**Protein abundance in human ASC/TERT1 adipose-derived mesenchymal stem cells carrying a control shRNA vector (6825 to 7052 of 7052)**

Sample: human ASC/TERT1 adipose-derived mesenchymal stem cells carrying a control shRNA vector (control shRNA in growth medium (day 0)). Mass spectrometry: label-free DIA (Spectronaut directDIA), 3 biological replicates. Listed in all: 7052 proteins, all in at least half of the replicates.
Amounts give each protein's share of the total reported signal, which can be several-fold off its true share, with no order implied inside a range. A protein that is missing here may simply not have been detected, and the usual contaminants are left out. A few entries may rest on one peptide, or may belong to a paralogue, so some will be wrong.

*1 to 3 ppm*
AKAP7
ALAS1
ANK1
ANKRD44
AP5S1
APPBP2
ATP8B2
BBIP1
BRPF1
CCDC102A
CCDC39
CCP110
CDKN2AIPNL
CELSR2
CENPK
CEP55
CFB
CLIC2
CMTR2
CTDSPL
CTF1
DCBLD2
DHX34
DKK1
DNAH10
DNAJC14
DTD2
FHIP2B
FOSL2
GDE1
GINS3
GLI2
GMIP
GPATCH2
GRB10
GSTA4
HERC1
HOMER2
ISY1
KATNBL1
KDM2A
LAMA1
LIN37
MBTPS1
MOCOS
NAB1
NABP2
NIM1K
OLFML2B
OSCP1
PARD3B
PCTP
PEX16
PLA2G12A
PPP2R2C
PRIM1
PRR12
PRR16
PTP4A1
RBM23
REPIN1
RGPD1/RGPD2
RHBDD1
RNF41
SERGEF
SLC25A19
SMARCAD1
SNX14
SOX13
SREBF1
STN1
TBP
TFPI2
TMEM35B
TNK2
TXNL4B
UBXN8
UHRF1
UNC93B1
USP38
VAV1
WDHD1
XPR1
YEATS4
ZBTB16
ZFYVE27
ZMYM1
ZMYND11
ZNF24

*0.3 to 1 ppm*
ABCA6
ABLIM1
ABRAXAS1
ADAM12
AGGF1
AIG1
ANKDD1A
BAP1
CASP9
CBFA2T2
CCDC85C
CCDC97
CD34
CDH13
CEP112
CHD9
CHRNE
CHST7
CLYBL
CNEP1R1
COL11A1
COP1
CRCP
DENND4B
DNAL1
DYNC2I1
EDEM1
EEIG1
F11R
F8
FASTK
FBXO43
GDPGP1
GEN1
HAUS2
HAUS7
HSD11B1
IFI30
INHBA
INO80
ITPKA
KALRN
KCTD18
KLHL11
KPTN
LAGE3
LTBP4
MANBAL
MAP3K6
MDK
MT-CO1
MTSS1
MYO1G
N4BP2
NAV3
NFIL3
NHEJ1
NINJ1
NLRP1
NRDE2
OFD1
ORC2
PBLD
PBX2
PCNT
PDF
PET100
PGGHG
PHF10
PLA2G6
PLEKHB2
POC5
PWWP3A
R3HCC1L
RAB30
RALGAPA2
RFX4
RMDN2
RNF121
RNF216
RWDD3
RYBP
SAMD10
SAMD4A
SARAF
SECISBP2L
SERPINI1
SHCBP1
SIPA1L3
SLC26A6
SLC6A15
SMDT1
SMPDL3A
STC2
SUZ12
SYN3
SZT2
TANGO6
TARBP1
TBC1D1
TBC1D8
TIMM23
TMEM161A
TMEM17
TRAF3IP2
TRIM14
TTPAL
UIMC1
USP46
VCAM1
VHL
WDR90
XAF1
ZBTB7A
ZCCHC7
ZDHHC5
ZFAND5
ZFY/ZFX
ZNF521
ZNF568
ZNF574
ZNF652
ZNF845

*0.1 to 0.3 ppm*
ACKR4
ARMCX4
JAKMIP3
ODAD2
RFK
UBN2
ZNF740

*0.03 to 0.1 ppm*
CEP295

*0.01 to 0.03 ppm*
REM1
TCHHL1

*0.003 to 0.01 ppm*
RIMBP2
ULBP3

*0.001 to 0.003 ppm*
CITED2
GMFG
ST18

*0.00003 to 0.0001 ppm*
TRIM16L